== GMP synthase [glutamine-hydrolyzing] (guaA), Enterococcus faecalis ==

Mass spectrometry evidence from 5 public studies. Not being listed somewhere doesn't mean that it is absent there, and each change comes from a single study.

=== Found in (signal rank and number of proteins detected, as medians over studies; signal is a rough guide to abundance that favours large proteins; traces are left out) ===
- biofilm (Proteus mirabilis with Enterococcus faecalis)  rank 53 of 5000 (1 study)
- cultured cells  rank 75 of 1700 (3 studies, 29 to 470)

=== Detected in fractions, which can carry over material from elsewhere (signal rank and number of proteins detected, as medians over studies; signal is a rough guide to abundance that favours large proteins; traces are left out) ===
- cultured cells, soluble fraction  rank 130 of 1500 (1 study)